## Schizosaccharomyces pombe toa2 (Transcription initiation factor IIA subunit 2)

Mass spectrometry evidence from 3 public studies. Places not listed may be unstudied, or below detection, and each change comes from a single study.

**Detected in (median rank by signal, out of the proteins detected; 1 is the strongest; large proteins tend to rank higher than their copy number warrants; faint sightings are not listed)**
- cultured cells: no. 1600 of 3600 (1 study)

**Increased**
- phosphate starvation for 12 h vs phosphate-replete medium, in culture medium of Schizosaccharomyces pombe cells grown in defined synthetic medium for 12 h: 2.4x (n=3)

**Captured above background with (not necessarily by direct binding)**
- GFP-CENP-A (Cnp1) pull-down vs untagged control, in anti-GFP pull-downs of MNase-solubilized chromatin from fission yeast cells: 49x (n=4)